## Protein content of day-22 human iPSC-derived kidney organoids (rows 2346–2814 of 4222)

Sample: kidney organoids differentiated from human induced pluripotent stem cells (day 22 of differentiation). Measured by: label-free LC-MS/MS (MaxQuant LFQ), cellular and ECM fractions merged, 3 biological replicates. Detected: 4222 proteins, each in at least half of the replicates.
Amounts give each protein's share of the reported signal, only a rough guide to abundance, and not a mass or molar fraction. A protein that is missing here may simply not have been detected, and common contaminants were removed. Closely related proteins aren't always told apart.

• B3KNC3 – cDNA FLJ14222 fis, clone NT2RP3003992, highly similar to Nucleolar complex protein 2 homolog — 38 ppm
• SARS2 [Q9NP81] — 38 ppm
• XPO7 [Q9UIA9] — 38 ppm
• SEC23B [Q15437] — 38 ppm
• WDR75 [Q8IWA0] — 38 ppm
• STXBP2 [Q15833] — 38 ppm
• RAD23A [P54725] — 38 ppm
• CD9 [P21926] — 38 ppm
• COLGALT1 [Q8NBJ5] — 38 ppm
• NME2P1 [O60361] — 38 ppm
• MRPL38 [Q96DV4] — 38 ppm
• POLR2H [P52434] — 38 ppm
• STK24 [Q9Y6E0] — 38 ppm
• GPX7 [Q96SL4] — 38 ppm
• MRPL11 [Q9Y3B7] — 38 ppm
• TP53I11 [E9PIK4] — 38 ppm
• ARHGEF7 [Q14155] — 38 ppm
• P3H1 [Q32P28] — 38 ppm
• AKAP17A [Q02040] — 38 ppm
• AUH [Q13825] — 38 ppm
• MFGE8 [Q08431] — 38 ppm
• CCDC22 [O60826] — 38 ppm
• GPR89A/GPR89B [B7ZAQ6] — 38 ppm
• ZNF428 [Q96B54] — 38 ppm
• DNAJC10 [Q8IXB1] — 38 ppm
• MPHOSPH8 [Q99549] — 38 ppm
• MCRIP1 [C9JLW8] — 37 ppm
• PTPRS [Q13332] — 37 ppm
• GFPT1 [Q06210] — 37 ppm
• UBE2G1 [P62253] — 37 ppm
• NECAP2 [Q9NVZ3] — 37 ppm
• LUC7L [Q9NQ29] — 37 ppm
• FXR2 [P51116] — 37 ppm
• CHD1 [O14646] — 37 ppm
• RBM15B [Q8NDT2] — 37 ppm
• PPIH [O43447] — 37 ppm
• SQLE [Q14534] — 37 ppm
• P3H3 [Q8IVL6] — 37 ppm
• MRPS23 [Q9Y3D9] — 37 ppm
• SORD [Q00796] — 37 ppm
• ABCF2 [Q9UG63] — 37 ppm
• PPFIBP1 [Q86W92] — 37 ppm
• COPS7A [Q9UBW8] — 37 ppm
• EFNB3 [Q15768] — 37 ppm
• SCRN2 [Q96FV2] — 37 ppm
• LYPLA1 [O75608] — 37 ppm
• EXOSC7 [Q15024] — 37 ppm
• MAP2K4 [P45985] — 37 ppm
• WASHC2A/WASHC2C [Q641Q2] — 37 ppm
• PKHD1 [L0R5C3] — 37 ppm
• DUSP23 [Q9BVJ7] — 37 ppm
• CORO7 [P57737] — 37 ppm
• SLC30A7 [Q8NEW0] — 37 ppm
• PI15 [O43692] — 37 ppm
• GRN [P28799] — 37 ppm
• CUL5 [Q93034] — 37 ppm
• NOL6 [Q9H6R4] — 37 ppm
• MRPL27 [Q9P0M9] — 37 ppm
• SELENOH [Q8IZQ5] — 37 ppm
• EXOSC3 [Q9NQT5] — 37 ppm
• RFTN1 [Q14699] — 36 ppm
• PAK1 [Q13153] — 36 ppm
• NDUFS8 [O00217] — 36 ppm
• MBNL1 [Q9NR56] — 36 ppm
• SDC2 [P34741] — 36 ppm
• PTPN1 [P18031] — 36 ppm
• GOLT1B [Q9Y3E0] — 36 ppm
• KLC4 [Q9NSK0] — 36 ppm
• CHP1 [Q99653] — 36 ppm
• ARFIP1 [P53367] — 36 ppm
• UBE2E2/UBE2E3/UBE2E1 [Q96LR5] — 36 ppm
• TRNT1 [Q96Q11] — 36 ppm
• STAM [Q92783] — 36 ppm
• NOL7 [Q9UMY1] — 36 ppm
• CLDN6 [P56747] — 36 ppm
• UQCC2 [Q9BRT2] — 36 ppm
• FYN [P06241] — 36 ppm
• ITGA6 [P23229] — 36 ppm
• FKBP8 [Q14318] — 36 ppm
• TM9SF1 [O15321] — 36 ppm
• COMMD4 [Q9H0A8] — 36 ppm
• WDR36 [Q8NI36] — 36 ppm
• SH3GLB2 [Q9NR46] — 36 ppm
• AGO1 [Q9UL18] — 36 ppm
• ENOPH1 [Q9UHY7] — 36 ppm
• GNAI1 [P63096] — 36 ppm
• PRRC1 [Q96M27] — 36 ppm
• SCD5 [Q86SK9] — 36 ppm
• RETREG3 [Q86VR2] — 36 ppm
• TMEM165 [Q9HC07] — 36 ppm
• IFT27 [Q9BW83] — 36 ppm
• LYPLAL1 [Q5VWZ2] — 36 ppm
• PGM3 [O95394] — 36 ppm
• DIAPH1 [O60610] — 36 ppm
• RRP12 [Q5JTH9] — 36 ppm
• SUPT6H [Q7KZ85] — 36 ppm
• A8QI98 – Exosome complex exonuclease RRP44 — 36 ppm
• PRC1 [O43663] — 36 ppm
• SPTLC2 [O15270] — 36 ppm
• HAT1 [O14929] — 36 ppm
• TMEM192 [Q8IY95] — 36 ppm
• DLGAP4 [Q9Y2H0] — 36 ppm
• GNPDA2 [Q8TDQ7] — 36 ppm
• UFD1 [Q92890] — 36 ppm
• PCID2 [Q5JVF3] — 36 ppm
• XRCC1 [P18887] — 36 ppm
• SGCD [Q92629] — 36 ppm
• PRPF4 [O43172] — 36 ppm
• DHRS7B [Q6IAN0] — 36 ppm
• SEC23IP [Q9Y6Y8] — 36 ppm
• FKBP5 [Q13451] — 36 ppm
• HEXA [P06865] — 35 ppm
• ZC3H4 [Q9UPT8] — 35 ppm
• ILKAP [Q9H0C8] — 35 ppm
• PAXBP1 [Q9Y5B6] — 35 ppm
• MAPK3 [P27361] — 35 ppm
• TASOR [Q9UK61] — 35 ppm
• NLN [Q9BYT8] — 35 ppm
• SDCBP [O00560] — 35 ppm
• FADS2 [O95864] — 35 ppm
• FABP3 [P05413] — 35 ppm
• NDUFAF2 [Q8N183] — 35 ppm
• HDHD2 [Q9H0R4] — 35 ppm
• NEDD4L [Q96PU5] — 35 ppm
• GBE1 [Q04446] — 35 ppm
• ADRM1 [Q16186] — 35 ppm
• GRPEL1 [Q9HAV7] — 35 ppm
• UMPS [P11172] — 35 ppm
• PRPF38B [Q5VTL8] — 35 ppm
• ATP6V1D [Q9Y5K8] — 35 ppm
• TSSC4 [Q9Y5U2] — 35 ppm
• GOLGA2 [Q08379] — 35 ppm
• EIF4E2 [O60573] — 35 ppm
• SORT1 [Q99523] — 35 ppm
• YIF1B [Q5BJH7] — 35 ppm
• SRM [P19623] — 35 ppm
• ERLEC1 [Q96DZ1] — 35 ppm
• GSTZ1 [O43708] — 35 ppm
• FBN3 [Q75N90] — 35 ppm
• EIF2A [Q9BY44] — 35 ppm
• STRN [O43815] — 35 ppm
• CIAO1 [O76071] — 35 ppm
• LLGL1 [Q15334] — 35 ppm
• PTGIS [Q16647] — 35 ppm
• PMVK [Q15126] — 35 ppm
• ATAD2B [Q9ULI0] — 35 ppm
• PAK4 [O96013] — 35 ppm
• CLASP2 [O75122] — 35 ppm
• NPM3 [O75607] — 34 ppm
• LAMTOR4 [Q0VGL1] — 34 ppm
• VPS35L [Q7Z3J2] — 34 ppm
• FAM169A [Q9Y6X4] — 34 ppm
• TRAPPC3 [O43617] — 34 ppm
• COL6A6 [A6NMZ7] — 34 ppm
• CGGBP1 [Q9UFW8] — 34 ppm
• DFFA [O00273] — 34 ppm
• LXN [Q9BS40] — 34 ppm
• ARID1A [O14497] — 34 ppm
• SETD3 [Q86TU7] — 34 ppm
• ASMTL [O95671] — 34 ppm
• LZIC [Q8WZA0] — 34 ppm
• MBD1 [Q9UIS9] — 34 ppm
• DEGS1 [O15121] — 34 ppm
• HIP1R [O75146] — 34 ppm
• LSR [Q86X29] — 34 ppm
• GOLM1 [Q8NBJ4] — 34 ppm
• BAIAP2 [Q9UQB8] — 34 ppm
• CD276 [Q5ZPR3] — 34 ppm
• DIPK2A [Q8NDZ4] — 34 ppm
• GOPC [Q9HD26] — 34 ppm
• SCYL2 [Q6P3W7] — 34 ppm
• SERPINB1 [P30740] — 34 ppm
• PREB [Q9HCU5] — 34 ppm
• ITGA2 [P17301] — 34 ppm
• YIF1A [O95070] — 34 ppm
• VPS53 [Q5VIR6] — 34 ppm
• AGTRAP [Q6RW13] — 34 ppm
• PHLDB2 [Q86SQ0] — 34 ppm
• ZC3H13 [Q5T200] — 34 ppm
• VIRMA [Q69YN4] — 34 ppm
• PPP1R9A [Q9ULJ8] — 34 ppm
• B3GAT3 [O94766] — 34 ppm
• DCP1A [Q9NPI6] — 34 ppm
• APP [P05067] — 34 ppm
• GTF3C4 [Q9UKN8] — 34 ppm
• DOCK1 [Q14185] — 34 ppm
• TUBGCP3 [Q96CW5] — 34 ppm
• SNCG [O76070] — 33 ppm
• TUBB3 [Q13509] — 33 ppm
• C11orf68 [Q9H3H3] — 33 ppm
• CYP20A1 [Q6UW02] — 33 ppm
• PDPR [Q8NCN5] — 33 ppm
• PARD6B [Q9BYG5] — 33 ppm
• GMPPB [Q9Y5P6] — 33 ppm
• GARS1 [P41250] — 33 ppm
• NUP93 [Q8N1F7] — 33 ppm
• TBRG4 [Q969Z0] — 33 ppm
• CORO1C [Q9ULV4] — 33 ppm
• UTP15 [Q8TED0] — 33 ppm
• MRPS5 [P82675] — 33 ppm
• CDK6 [Q00534] — 33 ppm
• CHMP2A [O43633] — 33 ppm
• VKORC1L1 [Q8N0U8] — 33 ppm
• RHOT1 [Q8IXI2] — 33 ppm
• CLPTM1L [Q96KA5] — 33 ppm
• BRD1 [O95696] — 33 ppm
• CFDP1 [Q9UEE9] — 33 ppm
• RBM42 [Q9BTD8] — 33 ppm
• BPTF [Q12830] — 33 ppm
• CSTF3 [Q12996] — 33 ppm
• PPIE [Q9UNP9] — 33 ppm
• CPOX [P36551] — 33 ppm
• PTK2 [Q05397] — 33 ppm
• ZNF687 [Q8N1G0] — 33 ppm
• CALM3/CALM1/CALM2 [P0DP25] — 33 ppm
• MRPS35 [P82673] — 33 ppm
• PUDP [Q08623] — 33 ppm
• CMPK1 [P30085] — 33 ppm
• RTCA [O00442] — 33 ppm
• SHPK [Q9UHJ6] — 33 ppm
• CRELD1 [Q96HD1] — 33 ppm
• STUB1 [Q9UNE7] — 33 ppm
• ATP6V1C1 [P21283] — 33 ppm
• DARS2 [Q6PI48] — 33 ppm
• SEC62 [Q99442] — 33 ppm
• RRM1 [P23921] — 33 ppm
• FNDC3B [Q53EP0] — 33 ppm
• MRPL48 [Q96GC5] — 33 ppm
• BASP1 [P80723] — 33 ppm
• PIP4K2C [Q8TBX8] — 33 ppm
• NT5C [Q8TCD5] — 33 ppm
• WDR13 [Q9H1Z4] — 33 ppm
• USP9X [Q93008] — 33 ppm
• PIGU [Q9H490] — 33 ppm
• TRIO [O75962] — 33 ppm
• CXADR [P78310] — 33 ppm
• PIP4K2B [P78356] — 32 ppm
• FIBP [O43427] — 32 ppm
• BCAS2 [O75934] — 32 ppm
• MTA2 [O94776] — 32 ppm
• MRPL44 [Q9H9J2] — 32 ppm
• PDXDC1 [Q6P996] — 32 ppm
• PLS1 [Q14651] — 32 ppm
• BUD31 [P41223] — 32 ppm
• SMAD4 [Q13485] — 32 ppm
• PLOD3 [O60568] — 32 ppm
• UBE2Z [Q9H832] — 32 ppm
• ENSA [O43768] — 32 ppm
• NUDT19 [A8MXV4] — 32 ppm
• SMCHD1 [A6NHR9] — 32 ppm
• MCCC1 [Q96RQ3] — 32 ppm
• DERL2 [Q9GZP9] — 32 ppm
• TINAGL1 [Q9GZM7] — 32 ppm
• KIF2A [O00139] — 32 ppm
• MRPL19 [P49406] — 32 ppm
• LARP7 [Q4G0J3] — 32 ppm
• MCMBP [Q9BTE3] — 32 ppm
• PPME1 [Q9Y570] — 32 ppm
• LCLAT1 [Q6UWP7] — 32 ppm
• NSUN2 [Q08J23] — 32 ppm
• CUX1 [P39880] — 32 ppm
• CD200 [P41217] — 32 ppm
• ZNF787 [Q6DD87] — 32 ppm
• LIMA1 [Q9UHB6] — 32 ppm
• CACNA2D1 [P54289] — 32 ppm
• NUP88 [Q99567] — 32 ppm
• MRPS17 [Q9Y2R5] — 32 ppm
• GLE1 [Q53GS7] — 32 ppm
• IMPA1 [P29218] — 32 ppm
• UBXN1 [Q04323] — 32 ppm
• NT5DC2 [Q9H857] — 32 ppm
• BAG6 [P46379] — 32 ppm
• RIC8A [Q9NPQ8] — 32 ppm
• ARPC1B [O15143] — 32 ppm
• CWC22 [Q9HCG8] — 32 ppm
• PPP1R21 [Q6ZMI0] — 32 ppm
• CDC42EP1 [Q00587] — 32 ppm
• KIAA1217 [Q5T5P2] — 32 ppm
• RPRD1A [Q96P16] — 32 ppm
• NDUFB7 [P17568] — 32 ppm
• LSM12 [Q3MHD2] — 32 ppm
• SPG7 [Q9UQ90] — 32 ppm
• NIBAN2 [Q96TA1] — 32 ppm
• MRPL24 [Q96A35] — 32 ppm
• TRMT112 [Q9UI30] — 32 ppm
• NDUFB3 [O43676] — 32 ppm
• NOP16 [Q9Y3C1] — 32 ppm
• CBR3 [O75828] — 32 ppm
• STX4 [Q12846] — 32 ppm
• SRC [P12931] — 32 ppm
• DCPS [Q96C86] — 32 ppm
• DES [P17661] — 32 ppm
• EHD4 [Q9H223] — 31 ppm
• ENO2 [P09104] — 31 ppm
• MORF4L1 [Q9UBU8] — 31 ppm
• SEC24B [O95487] — 31 ppm
• NDUFC2/NDUFC2-KCTD14 [O95298] — 31 ppm
• KDSR [Q06136] — 31 ppm
• PIP4K2A [P48426] — 31 ppm
• DICER1 [Q9UPY3] — 31 ppm
• MT-CO3 [P00414] — 31 ppm
• NUP35 [Q8NFH5] — 31 ppm
• WBP11 [Q9Y2W2] — 31 ppm
• NUBP1 [P53384] — 31 ppm
• Q59GG0 – Sulfotransferase — 31 ppm
• TMEM11 [P17152] — 31 ppm
• SNRPB2 [P08579] — 31 ppm
• ANKS1A [Q92625] — 31 ppm
• COMMD10 [Q9Y6G5] — 31 ppm
• PARS2 [Q7L3T8] — 31 ppm
• CHMP5 [Q9NZZ3] — 31 ppm
• MRPL46 [Q9H2W6] — 31 ppm
• ECPAS [Q5VYK3] — 31 ppm
• AMT [P48728] — 31 ppm
• COQ9 [O75208] — 31 ppm
• WLS [Q5T9L3] — 31 ppm
• ACSS3 [Q9H6R3] — 31 ppm
• SLC27A2 [O14975] — 31 ppm
• GNL3 [Q9BVP2] — 31 ppm
• WASHC5 [Q12768] — 31 ppm
• MRPL49 [Q13405] — 31 ppm
• STAT6 [P42226] — 31 ppm
• EMC2 [Q15006] — 31 ppm
• GTF2F2 [P13984] — 31 ppm
• EIF2B1 [Q14232] — 31 ppm
• UBR4 [Q5T4S7] — 31 ppm
• ERC1 [Q8IUD2] — 31 ppm
• SKIC3 [Q6PGP7] — 31 ppm
• AASDHPPT [Q9NRN7] — 31 ppm
• RAE1 [P78406] — 31 ppm
• MT-ND5 [P03915] — 31 ppm
• TSG101 [Q99816] — 31 ppm
• BABAM2 [Q9NXR7] — 31 ppm
• BMS1 [Q14692] — 31 ppm
• STRIP1 [Q5VSL9] — 31 ppm
• TBL3 [Q12788] — 31 ppm
• CDC42BPB [Q9Y5S2] — 31 ppm
• PXN [P49023] — 31 ppm
• COQ5 [Q5HYK3] — 31 ppm
• HMOX2 [P30519] — 30 ppm
• ALG6 [Q9Y672] — 30 ppm
• ENDOG [Q14249] — 30 ppm
• MRPL45 [Q9BRJ2] — 30 ppm
• THEM6 [Q8WUY1] — 30 ppm
• TXNL4A [P83876] — 30 ppm
• RAB11FIP1 [Q6WKZ4] — 30 ppm
• PEX11B [O96011] — 30 ppm
• ADPGK [Q9BRR6] — 30 ppm
• SPINT2 [O43291] — 30 ppm
• MEIS1 [O00470] — 30 ppm
• PTGES2 [Q9H7Z7] — 30 ppm
• MRPL16 [Q9NX20] — 30 ppm
• EI24 [O14681] — 30 ppm
• NECTIN1 [Q15223] — 30 ppm
• ENDOD1 [O94919] — 30 ppm
• PKD2 [Q13563] — 30 ppm
• KIF21A [Q7Z4S6] — 30 ppm
• CNOT7 [Q9UIV1] — 30 ppm
• LHPP [Q9H008] — 30 ppm
• COX7A2L [O14548] — 30 ppm
• NIF3L1 [Q9GZT8] — 30 ppm
• PDHX [O00330] — 30 ppm
• DERL1 [Q9BUN8] — 30 ppm
• ARHGAP5 [Q13017] — 30 ppm
• CASP3 [P42574] — 30 ppm
• RAB4A [P20338] — 30 ppm
• CLPX [O76031] — 30 ppm
• PQBP1 [O60828] — 30 ppm
• POLB [P06746] — 30 ppm
• RRAGC [Q9HB90] — 30 ppm
• ERI3 [O43414] — 30 ppm
• SZRD1 [Q7Z422] — 30 ppm
• OGT [O15294] — 30 ppm
• DNAAF5 [Q86Y56] — 30 ppm
• GOSR1 [O95249] — 30 ppm
• PARD3 [Q8TEW0] — 30 ppm
• UBE4A [Q14139] — 30 ppm
• CSRP2 [Q16527] — 30 ppm
• APPL2 [Q8NEU8] — 30 ppm
• RRP1 [P56182] — 30 ppm
• DTYMK [P23919] — 30 ppm
• ITPR1 [Q14643] — 30 ppm
• SYVN1 [Q86TM6] — 30 ppm
• WNT4 [P56705] — 30 ppm
• RPF2 [Q9H7B2] — 29 ppm
• MRPL9 [Q9BYD2] — 29 ppm
• NAA50 [Q9GZZ1] — 29 ppm
• ITM2C [Q9NQX7] — 29 ppm
• PKN2 [Q16513] — 29 ppm
• ZMYND11 [Q15326] — 29 ppm
• CLASP1 [Q7Z460] — 29 ppm
• PNKP [Q96T60] — 29 ppm
• OXA1L [Q15070] — 29 ppm
• ALDH16A1 [Q8IZ83] — 29 ppm
• FDFT1 [P37268] — 29 ppm
• SPOCK2 [Q92563] — 29 ppm
• UCHL3 [P15374] — 29 ppm
• MRPS30 [Q9NP92] — 29 ppm
• FNDC3A [Q9Y2H6] — 29 ppm
• PITHD1 [Q9GZP4] — 29 ppm
• IMPDH1 [P20839] — 29 ppm
• PPP4C [P60510] — 29 ppm
• PIGK [Q92643] — 29 ppm
• ACTR10 [Q9NZ32] — 29 ppm
• DPY19L3 [Q6ZPD9] — 29 ppm
• VPS16 [Q9H269] — 29 ppm
• GFUS [Q13630] — 29 ppm
• TSC22D2 [O75157] — 29 ppm
• ARL6IP4 [Q66PJ3] — 29 ppm
• DCUN1D1 [Q96GG9] — 29 ppm
• ZMYM3 [Q14202] — 29 ppm
• CPT1A [P50416] — 29 ppm
• ARMC1 [Q9NVT9] — 29 ppm
• MTPN [P58546] — 29 ppm
• CDK11B [P21127] — 29 ppm
• KAT5 [Q92993] — 29 ppm
• GMPR2 [Q9P2T1] — 29 ppm
• PTDSS1 [P48651] — 29 ppm
• SPIN1 [Q9Y657] — 29 ppm
• LRBA [P50851] — 29 ppm
• CUL4A [Q13619] — 29 ppm
• RMND1 [Q9NWS8] — 29 ppm
• PTP4A2/PTP4A1 [Q12974] — 29 ppm
• TOMM40 [O96008] — 29 ppm
• GTF2F1 [P35269] — 29 ppm
• NOSIP [Q9Y314] — 29 ppm
• MRPS10 [P82664] — 29 ppm
• PPHLN1 [Q8NEY8] — 29 ppm
• MPZL1 [O95297] — 29 ppm
• PACS1 [Q6VY07] — 29 ppm
• PPP4R2 [Q9NY27] — 29 ppm
• ELMO2 [Q96JJ3] — 29 ppm
• TIPRL [O75663] — 28 ppm
• SCD [O00767] — 28 ppm
• PLCG2 [P16885] — 28 ppm
• GGCT [O75223] — 28 ppm
• PTPRD [P23468] — 28 ppm
• TTC9C [Q8N5M4] — 28 ppm
• PAPOLA [P51003] — 28 ppm
• MCU [Q8NE86] — 28 ppm
• NELFB [Q8WX92] — 28 ppm
• MYO18A [Q92614] — 28 ppm
• ARHGAP35 [Q9NRY4] — 28 ppm
• DPCD [Q9BVM2] — 28 ppm
• SPART [Q8N0X7] — 28 ppm
• EGFL7 [Q9UHF1] — 28 ppm
• BARGIN [Q6ZT62] — 28 ppm
• LIN28A [Q9H9Z2] — 28 ppm
• MIPEP [Q99797] — 28 ppm
• NHLRC2 [Q8NBF2] — 28 ppm
• RBM26 [Q5T8P6] — 28 ppm
• UTP11 [Q9Y3A2] — 28 ppm
• PIGS [Q96S52] — 28 ppm
• MAP2K6 [P52564] — 28 ppm
• ENPP1 [P22413] — 28 ppm
• DRIP4 [Q4W4Y1] — 28 ppm
• PLAA [Q9Y263] — 28 ppm
• MAPK14 [Q16539] — 28 ppm
• C11orf98 [E9PRG8] — 28 ppm
• BCKDHB [P21953] — 28 ppm
• NUP214 [P35658] — 28 ppm
• TUBGCP2 [Q9BSJ2] — 28 ppm
• SYNE3 [Q6ZMZ3] — 28 ppm
• SNF8 [Q96H20] — 28 ppm
• PLEKHA6 [Q9Y2H5] — 28 ppm
• CDH1 [P12830] — 28 ppm
• FNBP1L [Q5T0N5] — 28 ppm
• RDH10 [Q8IZV5] — 28 ppm
• COA6 [Q5JTJ3] — 28 ppm